**Danio rerio zng1 – Zinc-regulated GTPase metalloprotein activator 1**

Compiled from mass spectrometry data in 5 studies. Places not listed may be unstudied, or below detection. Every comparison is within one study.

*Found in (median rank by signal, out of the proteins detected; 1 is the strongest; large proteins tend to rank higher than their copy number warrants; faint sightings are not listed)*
retina; rank 860 of 1300 (1 study)
ventricle; rank 2400 of 5000 (1 study)
atrium; rank 2800 of 5300 (1 study)
sperm; rank 3100 of 4700 (1 study)
larval trunk; rank 3700 of 5700 (1 study)
PAC2 cells; rank 4000 of 6400 (1 study)

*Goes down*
zebrafish PAC2 embryonic cell line cultured cells | day 14 (stationary phase) vs day 8 (exponential phase) | 1.6x (n=4)